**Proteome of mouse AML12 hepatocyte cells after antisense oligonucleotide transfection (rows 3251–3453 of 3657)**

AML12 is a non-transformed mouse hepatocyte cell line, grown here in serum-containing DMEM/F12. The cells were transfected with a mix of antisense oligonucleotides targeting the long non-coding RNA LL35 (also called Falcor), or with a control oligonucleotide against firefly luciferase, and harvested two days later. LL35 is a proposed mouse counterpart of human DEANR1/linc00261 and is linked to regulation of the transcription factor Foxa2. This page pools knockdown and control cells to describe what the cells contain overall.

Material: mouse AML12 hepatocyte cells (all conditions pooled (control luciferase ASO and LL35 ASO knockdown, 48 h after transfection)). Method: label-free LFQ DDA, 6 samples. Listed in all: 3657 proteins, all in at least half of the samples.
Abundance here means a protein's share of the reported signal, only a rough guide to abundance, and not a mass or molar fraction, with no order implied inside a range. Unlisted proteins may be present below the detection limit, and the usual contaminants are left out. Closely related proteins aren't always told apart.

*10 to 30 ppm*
* Abcb8 (Mitochondrial potassium channel ATP-binding subunit)
* Acp6 (Lysophosphatidic acid phosphatase type 6)
* Acy1 (Aminoacylase-1)
* Adam9 (Disintegrin and metalloproteinase domain-containing protein 9)
* Add3 (Gamma-adducin)
* Aif1l (Allograft inflammatory factor 1-like)
* Ammecr1l (AMMECR1-like protein)
* Ano10 (Anoctamin-10)
* Arhgap12 (Rho GTPase-activating protein 12)
* Arhgef7 (Rho guanine nucleotide exchange factor 7)
* Arih2 (E3 ubiquitin-protein ligase ARIH2)
* Armt1 (Damage-control phosphatase ARMT1)
* Babam1 (BRISC and BRCA1-A complex member 1)
* Bicd2 (Protein bicaudal D homolog 2)
* Ca13 (Carbonic anhydrase 13)
* Cacul1 (CDK2-associated and cullin domain-containing protein 1)
* Camk2g (Calcium/calmodulin-dependent protein kinase type II subunit gamma)
* Cc2d1a (Coiled-coil and C2 domain-containing protein 1A)
* Ccdc186 (Coiled-coil domain-containing protein 186)
* Cdc37l1 (Hsp90 co-chaperone Cdc37-like 1)
* Cdkn2a (Cyclin-dependent kinase inhibitor 2A)
* Cemip2 (Cell surface hyaluronidase)
* Cers5 (Ceramide synthase 5)
* Cetn3 (Centrin-3)
* Chaf1b (Chromatin assembly factor 1 subunit B)
* Champ1 (Chromosome alignment-maintaining phosphoprotein 1)
* Chd1 (Chromodomain-helicase-DNA-binding protein 1)
* Chkb (Choline/ethanolamine kinase)
* Ckap2 (Cytoskeleton-associated protein 2)
* Coa5 (Cytochrome c oxidase assembly factor 5)
* Cog7 (Conserved oligomeric Golgi complex subunit 7)
* Cox6a1 (Cytochrome c oxidase subunit 6A1, mitochondrial)
* Cwf19l2 (CWF19-like protein 2)
* Cyp3a13 (Cytochrome P450 3A13)
* Dctn5 (Dynactin subunit 5)
* Ddx49 (Probable ATP-dependent RNA helicase DDX49)
* Dhx37 (DEAH (Asp-Glu-Ala-His) box polypeptide 37)
* Dhx8 (ATP-dependent RNA helicase DHX8)
* Dido1 (Death-inducer obliterator 1)
* Dimt1 (Dimethyladenosine transferase)
* Dmap1 (DNA methyltransferase 1-associated protein 1)
* Dnaaf10 (Dynein axonemal assembly factor 10)
* Dnajc11 (DnaJ homolog subfamily C member 11)
* Dok1 (Docking protein 1)
* Dst (Dystonin)
* Epb41 (Protein 4.1)
* Epb41l5 (Band 4.1-like protein 5)
* Epg5 (Ectopic P granules protein 5 homolog)
* Erbin (Erbin)
* Ezh2 (Histone-lysine N-methyltransferase EZH2)
* Fanci (Fanconi anemia group I protein homolog)
* Fat1 (FAT atypical cadherin 1)
* Fez2 (Fasciculation and elongation protein zeta-2)
* Fiz1 (Flt3-interacting zinc finger protein 1)
* Fnta (Protein farnesyltransferase/geranylgeranyltransferase type-1 subunit alpha)
* Galns (N-acetylgalactosamine-6-sulfatase)
* Galnt3 (Polypeptide N-acetylgalactosaminyltransferase 3)
* Gcdh (Glutaryl-CoA dehydrogenase, mitochondrial)
* Gla (Alpha-galactosidase A)
* Gmds (GDP-mannose 4,6 dehydratase)
* Gnl1 (Guanine nucleotide-binding protein-like 1)
* Golga1 (Golgin subfamily A member 1)
* Gphn (Gephyrin)
* Gtf3c3 (General transcription factor IIIC, polypeptide 3)
* H2-D1/H2-L (H-2 class I histocompatibility antigen, D-B alpha chain)
* Habp2 (Factor VII-activating protease)
* Hdac7 (Histone deacetylase 7)
* Heatr5a (HEAT repeat-containing protein 5A)
* Herc2 (E3 ubiquitin-protein ligase HERC2)
* Hirip3 (HIRA-interacting protein 3)
* Hmgcl (Hydroxymethylglutaryl-CoA lyase, mitochondrial)
* Hpf1 (Histone PARylation factor 1)
* Htatip2 (Protein HTATIP2)
* Htt (Huntingtin)
* Ints1 (Integrator complex subunit 1)
* IntS13 (Integrator complex subunit 13)
* Ints9 (Integrator complex subunit 9)
* Isg20 (Interferon-stimulated gene 20 kDa protein)
* Kcmf1 (E3 ubiquitin-protein ligase KCMF1)
* Kif20a (Kinesin-like protein KIF20A)
* Kif2c (Kinesin-like protein KIF2C)
* Klf13 (Krueppel-like factor 13)
* Klhl22 (Kelch-like protein 22)
* Larp7 (La-related protein 7)
* Lgals4 (Galectin-4)
* Lpcat4 (Lysophospholipid acyltransferase LPCAT4)
* Lrp1 (Prolow-density lipoprotein receptor-related protein 1)
* Lrrc1 (Leucine-rich repeat-containing protein 1)
* LRWD1 (Leucine-rich repeat and WD repeat-containing protein 1)
* Ltv1 (Protein LTV1 homolog)
* Ly75 (Lymphocyte antigen 75)
* Man2a1 (Alpha-mannosidase 2)
* Mapk10 (Mitogen-activated protein kinase 10)
* Maz (Myc-associated zinc finger protein)
* Mcee (Methylmalonyl-CoA epimerase, mitochondrial)
* Mecp2 (Methyl-CpG-binding protein 2)
* Med15 (Mediator of RNA polymerase II transcription subunit 15)
* Med23 (Mediator of RNA polymerase II transcription subunit 23)
* Med4 (Mediator of RNA polymerase II transcription subunit 4)
* Mrpl19 (Large ribosomal subunit protein bL19m)
* Mrpl28 (Large ribosomal subunit protein bL28m)
* Mrpl54 (Large ribosomal subunit protein mL54)
* Mrps25 (Small ribosomal subunit protein mS25)
* Msra (Mitochondrial peptide methionine sulfoxide reductase)
* Mtcl1 (Microtubule cross-linking factor 1)
* Mtmr12 (Myotubularin-related protein 12)
* Myo7a (Unconventional myosin-VIIa)
* Naa38 (N-alpha-acetyltransferase 38, NatC auxiliary subunit)
* Nadk2 (NAD kinase 2, mitochondrial)
* Ncbp2 (Nuclear cap-binding protein subunit 2)
* Ncdn (Neurochondrin)
* Ncor1 (Nuclear receptor corepressor 1)
* Ndrg3 (Protein NDRG3)
* Necap2 (Adaptin ear-binding coat-associated protein 2)
* Nedd1 (Protein NEDD1)
* Nfatc1 (Nuclear factor of activated T-cells, cytoplasmic 1)
* Nit1 (Deaminated glutathione amidase)
* Nop53 (Ribosome biogenesis protein NOP53)
* Nsmce1 (Non-structural maintenance of chromosomes element 1 homolog)
* Nubp2 (Cytosolic Fe-S cluster assembly factor NUBP2)
* Nudt19 (Acyl-coenzyme A diphosphatase NUDT19)
* Nup210 (Nuclear pore membrane glycoprotein 210)
* Ogdhl (2-oxoglutarate dehydrogenase-like, mitochondrial)
* Ogfod1 (Prolyl 3-hydroxylase OGFOD1)
* Os9 (Protein OS-9)
* Osbpl8 (Oxysterol-binding protein-related protein 8)
* Osgep (tRNA N6-adenosine threonylcarbamoyltransferase)
* Oxa1l (Mitochondrial inner membrane protein OXA1L)
* Oxnad1 (Oxidoreductase NAD-binding domain-containing protein 1)
* Paxbp1 (PAX3- and PAX7-binding protein 1)
* Pbk (Lymphokine-activated killer T-cell-originated protein kinase)
* Pdf (Peptide deformylase, mitochondrial)
* Phrf1 (PHD and RING finger domain-containing protein 1)
* Pi4k2a (Phosphatidylinositol 4-kinase type 2-alpha)
* Pkn1 (Serine/threonine-protein kinase N1)
* Pla2g15 (Lysosomal phospholipase A and acyltransferase)
* Pmm1 (Phosphomannomutase 1)
* Pofut1 (GDP-fucose protein O-fucosyltransferase 1)
* Polr1d (DNA-directed RNA polymerases I and III subunit RPAC2)
* Polr3b (DNA-directed RNA polymerase III subunit RPC2)
* Polr3d (DNA-directed RNA polymerase III subunit RPC4)
* Ppp1r21 (Protein phosphatase 1 regulatory subunit 21)
* Prpf38a (Pre-mRNA-splicing factor 38A)
* Ptpn9 (Tyrosine-protein phosphatase non-receptor type 9)
* Ptpra (Receptor-type tyrosine-protein phosphatase alpha)
* Q80X32 (UPF0461 protein C5orf24 homolog)
* Rab8b (Ras-related protein Rab-8B)
* Rabgef1 (Rab5 GDP/GTP exchange factor)
* Rad23a (UV excision repair protein RAD23 homolog A)
* Rbm22 (Pre-mRNA-splicing factor RBM22)
* Rictor (Rapamycin-insensitive companion of mTOR)
* Scaf1 (Splicing factor, arginine/serine-rich 19)
* Sdad1 (Protein SDA1 homolog)
* Setd1a (Histone-lysine N-methyltransferase SETD1A)
* Sfswap (Splicing factor, suppressor of white-apricot homolog)
* Shroom4 (Protein Shroom4)
* Slc7a6os (Probable RNA polymerase II nuclear localization protein SLC7A6OS)
* Slmap (Sarcolemmal membrane-associated protein)
* Smad1 (Mothers against decapentaplegic homolog 1)
* Smc5 (Structural maintenance of chromosomes protein 5)
* Smg1 (Serine/threonine-protein kinase SMG1)
* Spats2 (Spermatogenesis-associated serine-rich protein 2)
* Spin1 (Spindlin-1)
* Spp1 (Osteopontin)
* Srcap (Snf2-related CREBBP activator protein)
* Srd5a3 (Polyprenal reductase)
* Stk38 (Serine/threonine-protein kinase 38)
* Stk4 (Serine/threonine-protein kinase 4)
* Strip1 (Striatin-interacting protein 1)
* Tab1 (TGF-beta-activated kinase 1 and MAP3K7-binding protein 1)
* Tacc3 (Transforming acidic coiled-coil-containing protein 3)
* Tango2 (Transport and Golgi organization 2 homolog)
* Tapt1 (Transmembrane anterior posterior transformation protein 1)
* Tbc1d13 (TBC1 domain family member 13)
* Tbc1d5 (TBC1 domain family member 5)
* Tbc1d8b (TBC1 domain family member 8B)
* Tbce (Tubulin-specific chaperone E)
* Tbk1 (Serine/threonine-protein kinase TBK1)
* Ten1 (CST complex subunit TEN1)
* Tjap1 (Tight junction-associated protein 1)
* Tm9sf4 (Transmembrane 9 superfamily member 4)
* Trim65 (E3 ubiquitin-protein ligase TRIM65)
* Trrap (Transformation/transcription domain-associated protein)
* Tssc4 (U5 small nuclear ribonucleoprotein TSSC4)
* Tubgcp4 (Gamma-tubulin complex component 4)
* Ube2g2 (Ubiquitin-conjugating enzyme E2 G2)
* Ube2j1 (Ubiquitin-conjugating enzyme E2 J1)
* Ubl5 (Ubiquitin-like protein 5)
* Ublcp1 (Ubiquitin-like domain-containing CTD phosphatase 1)
* Ubqln4 (Ubiquilin-4)
* Ubr1 (E3 ubiquitin-protein ligase UBR1)
* Uevld (Ubiquitin-conjugating enzyme E2 variant 3)
* Ufsp2 (Ufm1-specific protease 2)
* Vps37b (Vacuolar protein sorting-associated protein 37B)
* Vps53 (Vacuolar protein sorting-associated protein 53 homolog)
* Vrk2 (Serine/threonine-protein kinase VRK2)
* Wdr75 (WD repeat-containing protein 75)
* Xylb (Xylulose kinase)
* Ythdc1 (YTH domain-containing protein 1)
* Zbtb7a (Zinc finger and BTB domain-containing protein 7A)
* Zbtb8os (Protein archease)
* Znf598 (E3 ubiquitin-protein ligase ZNF598)
* Znhit2 (Zinc finger HIT domain-containing protein 2)